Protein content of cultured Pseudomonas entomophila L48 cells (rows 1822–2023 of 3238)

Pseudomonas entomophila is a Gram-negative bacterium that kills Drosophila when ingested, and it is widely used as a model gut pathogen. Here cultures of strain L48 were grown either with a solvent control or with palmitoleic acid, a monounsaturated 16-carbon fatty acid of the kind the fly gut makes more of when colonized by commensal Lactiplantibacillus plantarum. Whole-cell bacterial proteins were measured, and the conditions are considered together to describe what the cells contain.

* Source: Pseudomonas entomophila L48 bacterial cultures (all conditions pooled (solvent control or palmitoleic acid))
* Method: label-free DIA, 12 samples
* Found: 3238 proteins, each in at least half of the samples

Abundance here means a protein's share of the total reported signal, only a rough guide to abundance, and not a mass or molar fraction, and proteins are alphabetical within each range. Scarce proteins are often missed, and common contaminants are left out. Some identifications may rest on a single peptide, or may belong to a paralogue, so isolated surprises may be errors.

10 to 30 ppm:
Gene,Description
algF,Alginate biosynthesis protein AlgF
algX,Alginate biosynthesis protein AlgX
ampG,Muropeptide permease AmpG
argR,"Transcriptional regulator ArgR, AraC family"
atpB,ATP synthase subunit a
bauA,TonB-dependent siderophore receptor BauA
catI,3-oxoadipate CoA-transferase
catJ,3-oxoadipate CoA-transferase
cca,CCA-adding enzyme
ccoN-2,cytochrome-c oxidase
ccoO-2,"Cytochrome c oxidase, cbb3-type, subunit II"
citN,Citrate transporter
cmoM,tRNA 5-carboxymethoxyuridine methyltransferase
cobB,"Hydrogenobyrinate a,c-diamide synthase"
cysZ,Sulfate transporter CysZ
def,Peptide deformylase
dinG,ATP-dependent DNA helicase DinG
dnaQ,DNA polymerase III subunit epsilon
dusA,tRNA-dihydrouridine(20/20a) synthase
envZ,histidine kinase
exbB,Biopolymer transport protein ExbB
fdx,2Fe-2S ferredoxin
fruA,protein-N(pi)-phosphohistidine--D-fructose phosphotransferase
greB,Transcription elongation factor GreB
iscA,Iron-binding protein IscA
ispA,Geranyltranstransferase
ispF,"2-C-methyl-D-erythritol 2,4-cyclodiphosphate synthase"
kefB,Glutathione-regulated potassium-proton antiporter
lpxH,"UDP-2,3-diacylglucosamine hydrolase"
lpxK,Tetraacyldisaccharide 4'-kinase
macB,Probable export ATP-binding/permease protein MacB
mdh,Malate dehydrogenase
metN2,Methionine import ATP-binding protein MetN 2
mexE,Multidrug efflux RND membrane fusion protein MexE
moaB-2,Molybdenum cofactor biosynthesis protein B
mraY,Phospho-N-acetylmuramoyl-pentapeptide-transferase
nfuA,Fe/S biogenesis protein NfuA
nth,Endonuclease III
pbpA,"Peptidoglycan D,D-transpeptidase MrdA"
phoB,Phosphate regulon transcriptional regulatory protein PhoB
phoQ,histidine kinase
pmsD,Pseudomonine synthase PmsD
pqqE,PqqA peptide cyclase
PSEEN0107,Uncharacterized protein
PSEEN0112,DUF1127 domain-containing protein
PSEEN0209,"Putative choline/glycine betaine transporter, BCCT family"
PSEEN0281,Macro domain-containing protein
PSEEN0311,Heme chaperone HemW
PSEEN0356,tyrosine ammonia-lyase
PSEEN0459,Protoporphyrinogen IX oxidase
PSEEN0543,DUF1963 domain-containing protein
PSEEN0559,SMI1/KNR4 family protein
PSEEN0570,"Putative L-asparaginase, type I"
PSEEN0605,Putative lipoprotein
PSEEN0610,ATPase AAA-type core domain-containing protein
PSEEN0615,3'-phosphate/5'-hydroxy nucleic acid ligase
PSEEN0719,BaiN-like insert domain-containing protein
PSEEN0723,"Putative acetyltransferase, GNAT family"
PSEEN0734,Putative ribosomal protein S6 modification protein-related protein
PSEEN0769,Pyruvate dehydrogenase complex repressor
PSEEN0816,DUF3015 domain-containing protein
PSEEN0832,Chromosome partitioning protein
PSEEN0943,DNA-binding heavy metal response regulator
PSEEN0985,"Putative acetyltransferase, GNAT family"
PSEEN1089,Putative phosphocarrier protein (HPr-like) NPr
PSEEN1141,Lipid/polyisoprenoid-binding YceI-like domain-containing protein
PSEEN1188,Putative sigma-54 dependent response regulator
PSEEN1232,"Putative outer memebrane protein, OmpA family"
PSEEN1324,"Putative transcriptional regulator, LysR family"
PSEEN1327,Putative transcriptional regulator
PSEEN1341,Enterobactin synthase component D
PSEEN1351,Putative DNA-glycosylase
PSEEN1354,Arsenate reductase
PSEEN1372,Putative permease
PSEEN1429,Uncharacterized protein
PSEEN1468,"Putative acetyltransferase, GNAT family"
PSEEN1535,Uncharacterized protein
PSEEN1536,Uncharacterized protein
PSEEN1602,Putative biopolymer transport protein ExbD/TolR family
PSEEN1604,UPF0434 protein PSEEN1604
PSEEN1664,S-adenosylmethionine-dependent methyltransferase domain-containing protein
PSEEN1686,5-hydroxyisourate hydrolase
PSEEN1705,Putative cytochrome b(561)
PSEEN1809,KANL3/Tex30 alpha/beta hydrolase-like domain-containing protein
PSEEN1823,DUF1190 domain-containing protein
PSEEN1885,"Putative ABC transporter, ATP-binding protein"
PSEEN1897,aminodeoxychorismate synthase
PSEEN1925,"Putative ABC transporter, periplasmic binding protein"
PSEEN2060,Nudix hydrolase domain-containing protein
PSEEN2063,"Putative oxidoreductase, short chain dehydrogenase/reductase family"
PSEEN2092,Bleomycin resistance protein
PSEEN2126,PDZ domain-containing protein
PSEEN2141,Putative O-methyltransferase
PSEEN2142,"Putative multidrug efflux protein, MatE family"
PSEEN2186,Putative glutamine synthetase
PSEEN2242,Uncharacterized protein
PSEEN2264,Lipoprotein
PSEEN2335,"Putative transcriptional regulator, AraC family"
PSEEN2351,Bleomycin resistance family protein
PSEEN2381,Putative aldolase
PSEEN2409,"Putative molybdopterin oxidoreductase, alpha subunit"
PSEEN2436,Uncharacterized protein
PSEEN2448,Putative glycosyl transferase
PSEEN2462,"Putative oxidoreductase, aldo/keto reductase family"
PSEEN2463,"Putative transcriptional regulator, LysR family"
PSEEN2469,Putative SAM-dependent methyltransferase
PSEEN2477,"Putative oxidoreductase, NAD-binding Ros family"
PSEEN2591,DUF924 family protein
PSEEN2693,Lipoprotein
PSEEN2694,histidine kinase
PSEEN2720,"Putative dioxygenase, TauD"
PSEEN2862,Uncharacterized protein
PSEEN2901,Putative oxidoreductase
PSEEN2907,AEC family transporter
PSEEN2930,"Putative transcriptional regulator, LysR family"
PSEEN2948,DUF560 domain-containing protein
PSEEN3013,Histidinol-phosphatase
PSEEN3051,histidine kinase
PSEEN3060,"Putative peptidase, U32 family"
PSEEN3192,"Putative transcriptional regulator, GntR family"
PSEEN3204,"Putative chemotaxis protein methyltransferase, CheR-like"
PSEEN3207,Putative response regulator
PSEEN3209,Putative OprD-like porin
PSEEN3221,"Putative aminotransferase, class V"
PSEEN3258,ATP-binding protein
PSEEN3369,YqcI/YcgG family protein
PSEEN3463,Right handed beta helix domain-containing protein
PSEEN3513,Nitrilase
PSEEN3540,Uncharacterized protein
PSEEN3551,"Putative transcriptional regulator, AraC family"
PSEEN3565,"Putative ABC transporter, periplamic binding protein"
PSEEN3589,Uncharacterized protein
PSEEN3650,"Putative transcriptional regulator, GntR family"
PSEEN3709,PilZ domain-containing protein
PSEEN3734,MOSC domain-containing protein
PSEEN3772,Putative D-isomer specific 2-hydroxyacid dehydrogenase
PSEEN3978,"Putative RNA polymerase sigma-70 factor, ECF subfamily"
PSEEN4004,Putative ribonuclease BN
PSEEN4018,5-oxoprolinase (ATP-hydrolyzing)
PSEEN4024,MFS transporter
PSEEN4057,DUF4223 domain-containing protein
PSEEN4091,Putative thioesterase
PSEEN4102,HIT domain-containing protein
PSEEN4230,tRNA threonylcarbamoyladenosine dehydratase
PSEEN4240,Putative Acr-type multidrug efflux transporter (RND family)
PSEEN4313,3-hydroxyisobutyryl-CoA hydrolase
PSEEN4336,Methyltransferase domain-containing protein
PSEEN4340,histidine kinase
PSEEN4353,Putative metallo-beta-lactamase superfamily protein
PSEEN4425,Putative CoA-transferase family III (CaiB/BaiF)
PSEEN4451,SnoaL-like domain-containing protein
PSEEN4472,histidine kinase
PSEEN4561,"Putative transcriptional regulator, LysR family"
PSEEN4581,DUF4265 domain-containing protein
PSEEN4645,DUF2846 domain-containing protein
PSEEN4660,Uncharacterized protein
PSEEN4752,Putative flavin reductase
PSEEN4848,Translation initiation factor SUI1
PSEEN4990,Putative glycosyl transferase
PSEEN5009,BaiN-like insert domain-containing protein
PSEEN5057,TonB C-terminal domain-containing protein
PSEEN5072,Polyhydroxyalkanoic acid system protein
PSEEN5085,"Putative amino acid ABC transporter, ATP-binding protein"
PSEEN5123,Putative molybdate transport regulator ModE
PSEEN5129,"Putative nucleotidyltransferase, CBS domain/cAMP binding"
PSEEN5169,"Putative iron-sulfur cluster-binding protein, Rieske family"
PSEEN5240,Histidinol-phosphatase
PSEEN5254,Putative lipase
PSEEN5256,Putative acetyltransferase
PSEEN5287,Putative Acr-type multidrug efflux transporter (RND family)
PSEEN5303,"Putative transcriptional regulator, AsnC family"
PSEEN5317,TIGR02449 family protein
PSEEN5326,"Putative alcohol dehydrogenase, zinc-containing"
PSEEN5342,Putative cytochrome c protein
PSEEN5369,Putative haloacid dehalogenase-like hydrolase
PSEEN5395,"Putative hydrolase, alpha/beta fold family"
PSEEN5413,Putative cytochrome c5
PSEEN5414,Putative transcriptional regulator
PSEEN5445,"Putative transcriptional regulator, LysR family"
PSEEN5457,Helicase
PSEEN5474,Putative permease (MFS superfamily)
PSEEN5510,DUF3301 domain-containing protein
PSEEN5532,Putative Cyclopropane-fatty-acyl-phospholipid synthase
pstB,"Phosphate ABC transporter, ATP-binding protein"
putP,Sodium/proline symporter
pyrF,Orotidine 5'-phosphate decarboxylase
rarA,Replication-associated recombination protein A
recD,RecBCD enzyme subunit RecD
recG,ATP-dependent DNA helicase RecG
recN,DNA repair protein RecN
recX,Regulatory protein RecX
rimK,Probable alpha-L-glutamate ligase
rlmG,Ribosomal RNA large subunit methyltransferase G
rluA,Pseudouridine synthase
rmlA-2,Glucose-1-phosphate thymidylyltransferase
rppH,RNA pyrophosphohydrolase
selU,tRNA 2-selenouridine synthase
stk1,Serine-threonine kinase Stk1
ubiJ,Ubiquinone biosynthesis accessory factor UbiJ
uppP,Undecaprenyl-diphosphatase
xseA,Exodeoxyribonuclease 7 large subunit
ydiU,Protein nucleotidyltransferase YdiU